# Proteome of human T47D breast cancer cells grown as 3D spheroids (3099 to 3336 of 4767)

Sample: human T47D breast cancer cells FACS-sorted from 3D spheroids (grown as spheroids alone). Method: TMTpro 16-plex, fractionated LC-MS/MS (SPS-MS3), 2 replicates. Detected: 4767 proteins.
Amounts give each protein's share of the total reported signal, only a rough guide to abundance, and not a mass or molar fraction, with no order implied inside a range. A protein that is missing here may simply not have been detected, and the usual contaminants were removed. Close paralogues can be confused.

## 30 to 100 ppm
Gene name,Protein
MRPL46,Large ribosomal subunit protein mL46
PHF3,PHD finger protein 3
PRKACA,cAMP-dependent protein kinase catalytic subunit alpha
TMED2,Transmembrane emp24 domain-containing protein 2

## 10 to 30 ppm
Symbol,Protein
AAK1,AP2-associated protein kinase 1
ABT1,Activator of basal transcription 1
ACP6,Lysophosphatidic acid phosphatase type 6
ACSL4,Long-chain-fatty-acid--CoA ligase 4
ACTR10,Actin-related protein 10
ACTR6,Actin-related protein 6
ADIRF,Adipogenesis regulatory factor
AKT2,RAC-beta serine/threonine-protein kinase
ALDH3A2,Aldehyde dehydrogenase family 3 member A2
ANAPC5,Anaphase-promoting complex subunit 5
APPL2,DCC-interacting protein 13-beta
ARHGAP18,Rho GTPase-activating protein 18
ARID4B,AT-rich interactive domain-containing protein 4B
ARK2N,Protein ARK2N
ARL6IP5,PRA1 family protein 3
ASCC1,Activating signal cointegrator 1 complex subunit 1
ATM,Serine-protein kinase ATM
ATP1B3,Sodium/potassium-transporting ATPase subunit beta-3
ATP6V0A1,V-type proton ATPase 116 kDa subunit a 1
AURKB,Aurora kinase B
AVL9,Late secretory pathway protein AVL9 homolog
BACC1,BPTF-associated chromatin complex component 1
BAG1,BAG family molecular chaperone regulator 1
BAIAP2L1,BAR/IMD domain-containing adapter protein 2-like 1
BCL7C,B-cell CLL/lymphoma 7 protein family member C
BMP2K,BMP-2-inducible protein kinase
BRAF,Serine/threonine-protein kinase B-raf
BRAP,BRCA1-associated protein
BRCC3,Lys-63-specific deubiquitinase BRCC36
BRMS1L,Breast cancer metastasis-suppressor 1-like protein
BSN,Protein bassoon
BUD23,18S rRNA (guanine-N(7))-methyltransferase
C15orf40,UPF0235 protein C15orf40
C1orf198,Uncharacterized protein C1orf198
C2orf76,UPF0538 protein C2orf76
C4A,Complement C4-A
C9orf78,Splicing factor C9orf78
CAVIN3,Caveolae-associated protein 3
CCDC174,Coiled-coil domain-containing protein 174
CCDC88C,Protein Daple
CCZ1,Vacuolar fusion protein CCZ1 homolog
CDKN2AIP,CDKN2A-interacting protein
CEBPZ,CCAAT/enhancer-binding protein zeta
CHMP1B,Charged multivesicular body protein 1b
CHTOP,Chromatin target of PRMT1 protein
CIAO3,Cytosolic iron-sulfur assembly component 3
CLASRP,CLK4-associating serine/arginine rich protein
CLIC6,Chloride intracellular channel protein 6
COL6A2,Collagen alpha-2(VI) chain
COMMD4,COMM domain-containing protein 4
CORO7,Coronin-7
CTTNBP2NL,CTTNBP2 N-terminal-like protein
CUSTOS,Protein CUSTOS
CUTA,Protein CutA
DCP2,m7GpppN-mRNA hydrolase
DGLUCY,"D-glutamate cyclase, mitochondrial"
DNAAF10,Dynein axonemal assembly factor 10
DOP1B,Protein DOP1B
DPH1,2-(3-amino-3-carboxypropyl)histidine synthase subunit 1
DPH2,2-(3-amino-3-carboxypropyl)histidine synthase subunit 2
DPY30,Protein dpy-30 homolog
DSN1,Kinetochore-associated protein DSN1 homolog
DTD1,D-aminoacyl-tRNA deacylase 1
DUSP23,Dual specificity protein phosphatase 23
DVL2,Segment polarity protein dishevelled homolog DVL-2
ELMO3,Engulfment and cell motility protein 3
EMC8,ER membrane protein complex subunit 8
EMSY,BRCA2-interacting transcriptional repressor EMSY
FANCI,Fanconi anemia group I protein
FGD4,"FYVE, RhoGEF and PH domain-containing protein 4"
FKBPL,FK506-binding protein-like
FUT8,"Alpha-(1,6)-fucosyltransferase"
GGA1,ADP-ribosylation factor-binding protein GGA1
GGT2P,Inactive glutathione hydrolase 2
GLTP,Glycolipid transfer protein
GNAQ,Guanine nucleotide-binding protein G(q) subunit alpha
GPT2,Alanine aminotransferase 2
GTF3C3,General transcription factor 3C polypeptide 3
GXYLT1,Glucoside xylosyltransferase 1
HECTD3,E3 ubiquitin-protein ligase HECTD3
HINT2,Adenosine 5'-monophosphoramidase HINT2
HOMER1,Homer protein homolog 1
IFIT3,Interferon-induced protein with tetratricopeptide repeats 3
IFT81,Intraflagellar transport protein 81 homolog
IQSEC1,IQ motif and SEC7 domain-containing protein 1
IQSEC2,IQ motif and SEC7 domain-containing protein 2
ISCA2,"Iron-sulfur cluster assembly 2 homolog, mitochondrial"
ISG15,Ubiquitin-like protein ISG15
ITGAV,Integrin alpha-V
JUND,Transcription factor JunD
KIAA2013,Uncharacterized protein KIAA2013
KIF20A,Kinesin-like protein KIF20A
KIF2A,Kinesin-like protein KIF2A
L2HGDH,"L-2-hydroxyglutarate dehydrogenase, mitochondrial"
LACTB2,Endoribonuclease LACTB2
LAMA5,Laminin subunit alpha-5
LGMN,Legumain
LHPP,Phospholysine phosphohistidine inorganic pyrophosphate phosphatase
LRATD2,Protein LRATD2
LRCH3,DISP complex protein LRCH3
LRP1,Prolow-density lipoprotein receptor-related protein 1
LYRM4,LYR motif-containing protein 4
M6PR,Cation-dependent mannose-6-phosphate receptor
MACROD1,ADP-ribose glycohydrolase MACROD1
MADD,MAP kinase-activating death domain protein
MAP3K10,Mitogen-activated protein kinase kinase kinase 10
MAPK9,Mitogen-activated protein kinase 9
MAPKAPK3,MAP kinase-activated protein kinase 3
MARK3,MAP/microtubule affinity-regulating kinase 3
MAX,Protein max
MGAT1,"Alpha-1,3-mannosyl-glycoprotein 2-beta-N-acetylglucosaminyltransferase"
MINK1,Misshapen-like kinase 1
MIPEP,Mitochondrial intermediate peptidase
MMS19,MMS19 nucleotide excision repair protein homolog
MRPL12,Large ribosomal subunit protein bL12m
MRPL14,Large ribosomal subunit protein uL14m
MRPL37,Large ribosomal subunit protein mL37
MRPL47,Large ribosomal subunit protein uL29m
MTA3,Metastasis-associated protein MTA3
MTMR14,"Phosphatidylinositol-3,5-bisphosphate 3-phosphatase MTMR14"
MTMR9,Myotubularin-related protein 9
MTRES1,Mitochondrial transcription rescue factor 1
NAA30,N-alpha-acetyltransferase 30
NABP2,SOSS complex subunit B1
NDUFA9,"NADH dehydrogenase [ubiquinone] 1 alpha subcomplex subunit 9, mitochondrial"
NDUFAF4,NADH dehydrogenase [ubiquinone] 1 alpha subcomplex assembly factor 4
NECAP2,Adaptin ear-binding coat-associated protein 2
NECTIN2,Nectin-2
NEDD8-MDP1,NEDD8-MDP1 readthrough
NHP2,H/ACA ribonucleoprotein complex subunit 2
NHSL3,NHS-like protein 3
NIP7,60S ribosome subunit biogenesis protein NIP7 homolog
NOL8,Nucleolar protein 8
NUBP1,Cytosolic Fe-S cluster assembly factor NUBP1
NUBP2,Cytosolic Fe-S cluster assembly factor NUBP2
NUDT14,Uridine diphosphate glucose pyrophosphatase NUDT14
OAS3,2'-5'-oligoadenylate synthase 3
OBSCN,Obscurin
OVCA2,Esterase OVCA2
PCTP,Phosphatidylcholine transfer protein
PCYOX1L,Prenylcysteine oxidase 1-like
PDLIM4,PDZ and LIM domain protein 4
PDPK1,3-phosphoinositide-dependent protein kinase 1
PFDN6,Prefoldin subunit 6
PHF10,PHD finger protein 10
PIK3C2A,Phosphatidylinositol 4-phosphate 3-kinase C2 domain-containing subunit alpha
PLK1,Serine/threonine-protein kinase PLK1
POGLUT1,Protein O-glucosyltransferase 1
POLA1,DNA polymerase alpha catalytic subunit
POLDIP3,Polymerase delta-interacting protein 3
POLR1F,DNA-directed RNA polymerase I subunit RPA43
POLR3C,DNA-directed RNA polymerase III subunit RPC3
POP7,Ribonuclease P protein subunit p20
POU2F1,"POU domain, class 2, transcription factor 1"
PPIL2,RING-type E3 ubiquitin-protein ligase PPIL2
PPIP5K1,Inositol hexakisphosphate and diphosphoinositol-pentakisphosphate kinase 1
PPP1R12C,Protein phosphatase 1 regulatory subunit 12C
PPP2R1B,Serine/threonine-protein phosphatase 2A 65 kDa regulatory subunit A beta isoform
PRUNE1,Exopolyphosphatase PRUNE1
PTGR3,Prostaglandin reductase 3
PTP4A1,Protein tyrosine phosphatase type IVA 1
QTRT1,Queuine tRNA-ribosyltransferase catalytic subunit 1
RABIF,Guanine nucleotide exchange factor MSS4
RAPGEF6,Rap guanine nucleotide exchange factor 6
RB1CC1,RB1-inducible coiled-coil protein 1
RBBP6,E3 ubiquitin-protein ligase RBBP6
RBSN,Rabenosyn-5
RFX1,MHC class II regulatory factor RFX1
RNF31,E3 ubiquitin-protein ligase RNF31
RPLP1,Large ribosomal subunit protein P1
RPN1,Dolichyl-diphosphooligosaccharide--protein glycosyltransferase subunit 1
RPN2,Dolichyl-diphosphooligosaccharide--protein glycosyltransferase subunit 2
RPP25L,Ribonuclease P protein subunit p25-like protein
RPTOR,Regulatory-associated protein of mTOR
RRAS2,Ras-related protein R-Ras2
RRP9,U3 small nucleolar RNA-interacting protein 2
RUNX2,Runt-related transcription factor 2
S100A16,Protein S100-A16
SAAL1,Protein SAAL1
SCCPDH,Saccharopine dehydrogenase-like oxidoreductase
SEC14L2,SEC14-like protein 2
SETDB1,Histone-lysine N-methyltransferase SETDB1
SH3BGRL2,SH3 domain-binding glutamic acid-rich-like protein 2
SH3D19,SH3 domain-containing protein 19
SHANK2,SH3 and multiple ankyrin repeat domains protein 2
SLC35B2,Adenosine 3'-phospho 5'-phosphosulfate transporter 1
SLFN5,Schlafen family member 5
SMARCA2,SWI/SNF-related matrix-associated actin-dependent regulator of chromatin subfamily A member 2
SMARCAD1,SWI/SNF-related matrix-associated actin-dependent regulator of chromatin subfamily A containing DEAD/H box 1
SMC6,Structural maintenance of chromosomes protein 6
SOD1,Superoxide dismutase [Cu-Zn]
SSR1,Translocon-associated protein subunit alpha
STOM,Stomatin
SUCLA2,"Succinate--CoA ligase [ADP-forming] subunit beta, mitochondrial"
SUMO2,Small ubiquitin-related modifier 2
SUOX,"Sulfite oxidase, mitochondrial"
SUPT4H1,Transcription elongation factor SPT4
SURF4,Surfeit locus protein 4
SYTL1,Synaptotagmin-like protein 1
TAF2,Transcription initiation factor TFIID subunit 2
TAF4,Transcription initiation factor TFIID subunit 4
TFB2M,"Dimethyladenosine transferase 2, mitochondrial"
TM9SF3,Transmembrane 9 superfamily member 3
TMEM109,Voltage-gated monoatomic cation channel TMEM109
TNPO2,Transportin-2
TP53BP2,Apoptosis-stimulating of p53 protein 2
TPBG,Trophoblast glycoprotein
TPMT,Thiopurine S-methyltransferase
TRIM16,Tripartite motif-containing protein 16
TRIM27,Zinc finger protein RFP
TRIM36,E3 ubiquitin-protein ligase TRIM36
TSEN54,tRNA-splicing endonuclease subunit Sen54
TTK,Dual specificity protein kinase TTK
UBAP2,Ubiquitin-associated protein 2
UBR1,E3 ubiquitin-protein ligase UBR1
UNC13D,Protein unc-13 homolog D
UPF3B,Regulator of nonsense transcripts 3B
USF1,Upstream stimulatory factor 1
UTP3,Something about silencing protein 10
VAC14,Protein VAC14 homolog
VIRMA,Protein virilizer homolog
VRK1,Serine/threonine-protein kinase VRK1
WAPL,Wings apart-like protein homolog
WDR75,WD repeat-containing protein 75
XPA,DNA repair protein complementing XP-A cells
ZC3H11A,Zinc finger CCCH domain-containing protein 11A
ZFPL1,Zinc finger protein-like 1
ZFTRAF1,Zinc finger TRAF-type-containing protein 1
ZGPAT,Zinc finger CCCH-type with G patch domain-containing protein
ZNF687,Zinc finger protein 687
ZNF830,Zinc finger protein 830
ZNG1E,Zinc-regulated GTPase metalloprotein activator 1E
ZWILCH,Protein zwilch homolog
ZYX,Zyxin